RAB6A, Ras-related protein Rab-6A, Homo sapiens [P20340] (entries 1 to 275 of 1100)

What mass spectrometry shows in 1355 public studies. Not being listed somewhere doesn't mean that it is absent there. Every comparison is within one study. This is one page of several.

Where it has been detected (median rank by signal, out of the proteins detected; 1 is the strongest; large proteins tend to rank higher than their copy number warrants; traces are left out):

* SCC-25 cells: no. 29 of 3300 (1 study)
* teratoma: no. 61 of 3400 (1 study)
* cardiac fibroblasts: no. 76 of 3900 (1 study)
* CuFi-5 cells: no. 82 of 3700 (1 study)
* SW1463 cells: no. 140 of 8600 (1 study)
* jejunal enteroids: no. 130 of 6700 (1 study)
* cytotrophoblast progenitor cells: no. 91 of 2900 (1 study)
* jejunal enterocytes: no. 140 of 6200 (1 study)
* PEO1 cells: no. 150 of 6300 (1 study)
* iPSC-derived dopaminergic neurons: no. 200 of 8800 (1 study)
* LX-2 cells: no. 180 of 7300 (2 studies, 130 to 240)
* Huh-7 Lunet cells: no. 110 of 2700 (1 study)
* NUGC-4 cells: no. 110 of 2300 (1 study)
* pancreatic ductal adenocarcinoma xenograft (Homo sapiens with Mus musculus): no. 120 of 2800 (1 study)
* jejunal mucosa: no. 190 of 6400 (1 study)
* 2-cell embryo: no. 200 of 6100 (1 study)
* hepatocyte-like cells: no. 140 of 3300 (1 study)
* germinal vesicle oocytes: no. 200 of 6000 (1 study)
* brain organoids (Homo sapiens with Oropouche virus): no. 200 of 5200 (1 study)
* hepatic progenitor cells: no. 160 of 3400 (1 study)
* frontal lobe: no. 150 of 3000 (1 study)
* temporal lobe: no. 170 of 3800 (1 study)
* hepatic stellate cells: no. 230 of 6400 (1 study)
* COR-L24 cells: no. 270 of 8500 (1 study)
* microglia: no. 260 of 7200 (1 study)
* bone marrow mesenchymal progenitor cells: no. 190 of 3500 (1 study)
* TT cells: no. 290 of 8100 (1 study)
* adipose-derived stem cells: no. 180 of 3100 (1 study)
* pancreatic tumor epithelium: no. 180 of 3200 (1 study)
* LGG275 astrocytoma cells: no. 240 of 5300 (1 study)
* MKN45 cells: no. 170 of 2400 (1 study)
* intracellular in epithelial cells (Pseudomonas aeruginosa with Homo sapiens): no. 220 of 4200 (1 study)
* adipose tissue mast cells: no. 190 of 3000 (1 study)
* parietal cortex: no. 210 of 3700 (1 study)
* iPSC-derived midbrain dopaminergic neurons: no. 290 of 6800 (2 studies, 49 to 540)
* IMR-32 cells: no. 200 of 3200 (1 study)
* NCI-H660 cells: no. 350 of 9500 (1 study)
* occipital cortex: no. 220 of 3800 (1 study)
* skin mast cells: no. 200 of 2900 (1 study)
* cultured cancer cells: no. 340 of 8300 (1 study)
* tumor interstitial fluid: no. 180 of 2200 (1 study)
* mammary xenograft tumor (Homo sapiens with Mus musculus): no. 340 of 8100 (1 study)
* patient-derived glioblastoma cells: no. 240 of 4100 (1 study)
* colon goblet cells: no. 310 of 6800 (1 study)
* brain: no. 260 of 4700 (5 studies, 210 to 300)
* BEAS-2B cells: no. 210 of 2600 (3 studies, 46 to 240)
* bone marrow stromal stem cells: no. 250 of 3700 (1 study)
* liver sinusoidal endothelial cells: no. 340 of 6800 (1 study)
* cardiac organoids: no. 300 of 5200 (2 studies, 180 to 410)
* OVCAR-3 cells: no. 360 of 7300 (3 studies, 250 to 1500)
* Ishikawa cells: no. 310 of 5400 (2 studies, 78 to 540)
* circulating osteoprogenitor cells: no. 230 of 2900 (1 study)
* substantia nigra: no. 240 of 3200 (4 studies, 160 to 740)
* anterior lens capsule: no. 320 of 5500 (1 study)
* gingival epithelial cells: no. 150 of 1100 (1 study)
* PC-3 and PC-3M cells: no. 230 of 2600 (1 study)
* rectal cancer: no. 280 of 4000 (1 study)
* HMEC-1 cells: no. 260 of 3300 (1 study)
* right atrial appendage: no. 280 of 3900 (1 study)
* proximal tubular epithelial cells: no. 360 of 6400 (1 study)
* meningioma: no. 210 of 2100 (1 study)
* RCC4 cells: no. 360 of 6300 (1 study)
* SU.86.86 cells: no. 410 of 7900 (1 study)
* OV231 cells: no. 390 of 7200 (1 study)
* induced neurons: no. 360 of 5900 (5 studies, 140 to 1100)
* SNU-387 cells: no. 370 of 6300 (2 studies, 190 to 550)
* high-grade glioma: no. 280 of 3500 (2 studies, 210 to 340)
* 451Lu cells: no. 300 of 4000 (1 study)
* HFF-1 cells (Homo sapiens with Human betaherpesvirus 5): no. 340 of 5100 (1 study)
* OE33 cells: no. 320 of 4600 (2 studies, 160 to 480)
* diffuse intrinsic pontine glioma cells: no. 240 of 2600 (1 study)
* liver metastasis: no. 400 of 7000 (1 study)
* MFM223 and MDA-MB-231 cells: no. 400 of 6900 (1 study)
* trophectoderm stem cells: no. 270 of 3000 (1 study)
* lentoid bodies: no. 460 of 8700 (1 study)
* OE19 cells: no. 280 of 3200 (1 study)
* Huh7 xenograft tumor (Homo sapiens with Mus musculus): no. 330 of 4400 (1 study)
* HFE145 cells: no. 250 of 2400 (1 study)
* umbilical vein endothelial cells: no. 400 of 5900 (3 studies, 120 to 1200)
* SK-N-BE(2) cells (Homo sapiens with Human alphaherpesvirus 3): no. 390 of 5600 (1 study)
* olfactory bulb: no. 290 of 3000 (2 studies, 250 to 330)
* SK-HEP-1 cells: no. 320 of 3600 (1 study)
* skin organoid epidermis: no. 450 of 7100 (1 study)
* SK-N-BE(2) cells: no. 430 of 6600 (2 studies, 430 to 440)
* KM12SM cells: no. 440 of 6700 (1 study)
* iPSC-derived endothelial cells: no. 440 of 6700 (1 study)
* articular chondrocytes: no. 470 of 7200 (1 study)
* BT40 cells: no. 380 of 4600 (1 study)
* H441 cells: no. 490 of 7600 (3 studies, 470 to 560)
* SW480 cells: no. 460 of 6700 (8 studies, middle half 420 to 710)
* AGS cells: no. 410 of 5300 (3 studies, 370 to 1700)
* RH36 cells: no. 370 of 4300 (1 study)
* granulosa cells: no. 360 of 4000 (4 studies, 290 to 1300)
* cerebellar white matter: no. 170 of 890 (1 study)
* C3A cells: no. 340 of 3400 (1 study)
* frontal cortex: no. 370 of 3900 (4 studies, 200 to 420)
* spinal cord: no. 170 of 820 (1 study)
* ovarian tumor: no. 500 of 7300 (3 studies, 440 to 580)
* induced hepatocytes: no. 450 of 5900 (1 study)
* SK-N-BE(2)-C cells: no. 410 of 4700 (1 study)
* WM239A cells: no. 500 of 7200 (1 study)
* HSC-6 cells: no. 340 of 3200 (1 study)
* alveolar type 2 epithelial cells: no. 310 of 2600 (1 study)
* glioblastoma tumor: no. 340 of 3100 (1 study)
* 1411H cells: no. 280 of 2100 (1 study)
* HBEC3-KT cells: no. 410 of 4600 (1 study)
* trophectoderm-like cells: no. 570 of 8600 (1 study)
* PNT1A cells: no. 450 of 5300 (1 study)
* IMR-90 cells: no. 530 of 7500 (1 study)
* midbrain organoids: no. 410 of 4400 (2 studies, 220 to 600)
* EA.hy926 cells: no. 550 of 7900 (2 studies, 360 to 740)
* KM12C cells: no. 510 of 6800 (1 study)
* lens: no. 180 of 880 (2 studies, 130 to 240)
* middle temporal gyrus: no. 360 of 3200 (1 study)
* A549-ACE2 cells (Homo sapiens with Severe acute respiratory syndrome-related coronavirus): no. 480 of 5700 (1 study)
* sensorimotor cortex: no. 360 of 3200 (1 study)
* temporal cortex: no. 440 of 4800 (2 studies, 180 to 700)
* Flp-In T-REx 293 cells: no. 580 of 8300 (1 study)
* valve interstitial cells: no. 560 of 7600 (1 study)
* meninges: no. 310 of 2400 (1 study)
* appendix: no. 290 of 2000 (1 study)
* iPSC-derived astrocytes: no. 540 of 6800 (4 studies, 400 to 690)
* cortical neurons: no. 300 of 2200 (1 study)
* dorsal subventricular zone: no. 180 of 770 (1 study)
* femoral artery: no. 400 of 3600 (1 study)
* iPSC-derived neurons: no. 540 of 6800 (6 studies, 120 to 940)
* SKOV3-IP1 cells: no. 520 of 6300 (1 study)
* SW620 cells: no. 470 of 5000 (6 studies, 370 to 1200)
* VCaP cells: no. 560 of 7100 (1 study)
* infected red blood cells (Plasmodium falciparum with Homo sapiens): no. 290 of 1900 (1 study)
* pancreatic tumor stroma: no. 290 of 1900 (1 study)
* subplate: no. 190 of 830 (1 study)
* CD4+ CAR-T cells: no. 480 of 5100 (1 study)
* gastric cancer cell lines: no. 590 of 7500 (1 study)
* platelets: no. 400 of 3500 (5 studies, 170 to 1500)
* brainstem: no. 430 of 4000 (1 study)
* esophageal epithelium: no. 340 of 2500 (1 study)
* H1975 cells: no. 380 of 3000 (1 study)
* white matter: no. 350 of 2600 (5 studies, 210 to 520)
* HMC3 cells: no. 620 of 8200 (1 study)
* keratinocytes: no. 440 of 4000 (3 studies, 87 to 680)
* kidney organoids: no. 430 of 3800 (2 studies, 120 to 740)
* striatum: no. 200 of 840 (1 study)
* enteroids: no. 550 of 6300 (1 study)
* ascending colon: no. 330 of 2300 (1 study)
* BT-20 cells: no. 550 of 6000 (2 studies, 360 to 740)
* lateral ganglionic eminence: no. 200 of 770 (1 study)
* glomeruli: no. 400 of 3300 (2 studies, 220 to 580)
* NCI-H2030 cells: no. 530 of 5600 (2 studies, 190 to 860)
* ChiPS4 cells: no. 440 of 3900 (1 study)
* KYSE-270 cells: no. 650 of 8300 (1 study)
* MDA-MB-415 cells: no. 450 of 4000 (1 study)
* cerebral organoids: no. 520 of 5400 (7 studies, 210 to 2500)
* adrenal gland: no. 570 of 6300 (3 studies, 440 to 700)
* CD4+ T cells: no. 630 of 7700 (3 studies, 620 to 1500)
* dermal lymphatic endothelial cells: no. 500 of 4600 (1 study)
* ABC-1 cells: no. 420 of 3300 (1 study)
* N/TERT-1 keratinocytes: no. 610 of 6900 (1 study)
* HSMM-C3 cells: no. 470 of 4100 (1 study)
* maternal-fetal contact region: no. 260 of 1200 (1 study)
* iPSC-derived macrophages: no. 500 of 4500 (4 studies, 34 to 3000)
* retinal pigment epithelium: no. 630 of 7100 (1 study)
* embryo: no. 260 of 1200 (1 study)
* medulla oblongata: no. 410 of 2900 (1 study)
* myotubes: no. 380 of 2500 (3 studies, 170 to 540)
* prostate cancer cells: no. 640 of 7100 (3 studies, 530 to 720)
* MCF10A cells: no. 510 of 4500 (10 studies, middle half 380 to 1200)
* DKFZ-BT66 cells: no. 580 of 5700 (1 study)
* SK-OV-3 cells: no. 510 of 4400 (4 studies, 220 to 1600)
* EBC-1 cells: no. 650 of 7100 (1 study)
* MAST109 cells: no. 720 of 8700 (1 study)
* Panc-1 cells: no. 570 of 5300 (9 studies, middle half 530 to 920)
* colon organoids: no. 670 of 7500 (1 study)
* medial ganglionic eminence: no. 220 of 760 (1 study)
* cerebellum: no. 480 of 3700 (5 studies, 120 to 2100)
* Huh7 cells: no. 670 of 7300 (10 studies, middle half 500 to 2400)
* nasal epithelium ALI culture (Homo sapiens with Severe acute respiratory syndrome coronavirus 2): no. 510 of 4300 (1 study)
* iPSC-derived neural stem cells: no. 300 of 1500 (1 study)
* nasal epithelium ALI culture: no. 520 of 4300 (1 study)
* small airway: no. 400 of 2600 (1 study)
* endothelial colony forming cells: no. 720 of 8300 (1 study)
* bone marrow plasma cells: no. 560 of 4900 (2 studies, 490 to 620)
* differentiated SH-SY5Y cells: no. 290 of 1300 (1 study)
* red blood cells: no. 230 of 840 (3 studies, 160 to 260)
* podocytes: no. 410 of 2700 (2 studies, 290 to 530)
* Calu-3 cells: no. 690 of 7400 (2 studies, 410 to 980)
* epithelial cells: no. 430 of 2900 (1 study)
* KCNR cells: no. 750 of 8700 (1 study)
* colon: no. 530 of 4400 (7 studies, 200 to 1700)
* ME-1 cells: no. 610 of 5800 (1 study)
* NT2-D1 cells: no. 560 of 4800 (1 study)
* H460 cells: no. 560 of 4800 (2 studies, 500 to 610)
* breast tumor: no. 490 of 3700 (8 studies, middle half 370 to 760)
* iPSC-derived cardiac cells: no. 670 of 6800 (1 study)
* intermediate monocytes: no. 520 of 4100 (1 study)
* epithelium overlying fibroblastic foci: no. 410 of 2500 (1 study)
* honeycomb cyst airway: no. 480 of 3500 (1 study)
* monocyte-derived macrophages: no. 580 of 5000 (8 studies, middle half 470 to 670)
* MCF-7 cells: no. 560 of 4600 (30 studies, middle half 430 to 810)
* colorectal tumor: no. 590 of 5100 (4 studies, 160 to 840)
* H4 cells: no. 590 of 5100 (1 study)
* neuroblastoma cells: no. 330 of 1600 (3 studies, 160 to 350)
* Mast97 cells: no. 780 of 8700 (1 study)
* CD8+ CAR-T cells: no. 670 of 6400 (1 study)
* H4 neuroglioma cells: no. 490 of 3500 (1 study)
* ERα-CALUX cells: no. 580 of 4700 (1 study)
* bronchoalveolar lavage fluid: no. 570 of 4600 (1 study)
* AC16 cells: no. 680 of 6500 (2 studies, 610 to 740)
* HUVEC-CS cells: no. 650 of 5900 (1 study)
* HFF-1 cells: no. 580 of 4700 (4 studies, 290 to 970)
* thoracic aorta: no. 700 of 6800 (1 study)
* cardiac microtissue: no. 490 of 3300 (1 study)
* astrocytes: no. 530 of 4000 (3 studies, 460 to 1000)
* intestinal organoid monolayers (Homo sapiens with microbial community): no. 680 of 6300 (1 study)
* transplanted colon organoids: no. 580 of 4700 (1 study)
* ReN-derived astrocytes: no. 410 of 2300 (1 study)
* NCI-H1650 cells: no. 490 of 3300 (1 study)
* Purkinje cells: no. 500 of 3400 (1 study)
* hepatocyte spheroids: no. 480 of 3200 (3 studies, 230 to 660)
* prostate tumor xenograft: no. 330 of 1500 (1 study)
* myoblasts (Homo sapiens with Zika virus): no. 490 of 3300 (1 study)
* cerebellar cortex: no. 290 of 1100 (2 studies, 280 to 300)
* LS174T cells: no. 590 of 4700 (2 studies, 270 to 910)
* BxPC-3 cells: no. 420 of 2400 (1 study)
* bronchial epithelial cells (Homo sapiens with Severe acute respiratory syndrome coronavirus 2): no. 630 of 5400 (1 study)
* PSN1 cells: no. 820 of 8900 (1 study)
* PL45 cells: no. 430 of 2500 (1 study)
* bronchial epithelial cells (Homo sapiens with Severe acute respiratory syndrome-related coronavirus): no. 640 of 5400 (1 study)
* NT2 cells: no. 680 of 6100 (2 studies, 480 to 880)
* pancreas: no. 520 of 3600 (6 studies, 420 to 1400)
* JSQ-3 cells: no. 500 of 3300 (1 study)
* placenta: no. 350 of 1600 (3 studies, 310 to 480)
* NCI-H838 cells: no. 500 of 3100 (1 study)
* hepatocytes: no. 570 of 4100 (7 studies, 550 to 1400)
* ovary: no. 540 of 3600 (2 studies, 190 to 890)
* BE(2)-C cells: no. 660 of 5400 (2 studies, 600 to 720)
* SupT1 cells: no. 430 of 2300 (1 study)
* thyroid gland: no. 570 of 4000 (3 studies, 420 to 700)
* myoblasts: no. 470 of 2700 (2 studies, 390 to 550)
* MV4-11 cells: no. 750 of 6700 (5 studies, 280 to 1800)
* N/TERT keratinocytes: no. 620 of 4700 (1 study)
* mesenchymal stem cells: no. 640 of 4800 (4 studies, 150 to 1700)
* LP-1 cells: no. 830 of 8100 (1 study)
* pancreatic tumor: no. 660 of 5100 (4 studies, 330 to 1700)
* stratum corneum: no. 550 of 3500 (1 study)
* OV81.2 cells: no. 780 of 7200 (1 study)
* sperm: no. 470 of 2600 (9 studies, middle half 380 to 1100)
* endometrium: no. 580 of 4000 (1 study)
* Huh1 cells: no. 710 of 5900 (2 studies, 590 to 830)
* iPSC-derived neural stem cells (Homo sapiens with Dengue virus): no. 360 of 1500 (1 study)
* JHOC-5 cells: no. 770 of 6900 (2 studies, 390 to 1200)
* breast cell lines: no. 450 of 2300 (1 study)
* brain microvascular endothelial cells: no. 650 of 4900 (5 studies, 560 to 750)
* urinary bladder: no. 630 of 4600 (1 study)
* T47D cells: no. 610 of 4300 (8 studies, middle half 510 to 1100)
* right ventricle myocardium: no. 480 of 2600 (1 study)
* pheochromocytoma cells: no. 570 of 3600 (1 study)
* PC-3 cells: no. 770 of 6600 (8 studies, middle half 550 to 1000)
* A549-hACE2 cells (Homo sapiens with Severe acute respiratory syndrome coronavirus 2): no. 770 of 6700 (1 study)
* WaGa cells (Homo sapiens with Merkel cell polyomavirus): no. 610 of 4200 (1 study)
* pancreatic neuroendocrine neoplasm: no. 800 of 7000 (1 study)
* LM3 cells: no. 690 of 5300 (1 study)
* occipital artery: no. 620 of 4200 (1 study)
* bronchial epithelial cells: no. 580 of 3600 (2 studies, 450 to 700)
* peripheral blood AML blasts: no. 710 of 5500 (1 study)
* A549 cells (Homo sapiens with Influenza A virus): no. 890 of 8600 (3 studies, 670 to 970)
* DKFZ-BT40 cells: no. 720 of 5600 (1 study)
* iPSC-derived midbrain progenitor cells: no. 790 of 6700 (1 study)
* peripheral blood leukemia cells: no. 730 of 5600 (3 studies, 590 to 1800)
* A549-hACE2 cells: no. 790 of 6700 (1 study)
* SK-MEL-2 cells: no. 790 of 6600 (1 study)
* pancreatic islets: no. 670 of 4700 (3 studies, 640 to 1300)
* neural stem cells: no. 900 of 8400 (2 studies, 520 to 1300)
* SCC61 cells: no. 560 of 3300 (1 study)
* A549 cells: no. 790 of 6400 (25 studies, middle half 610 to 1300)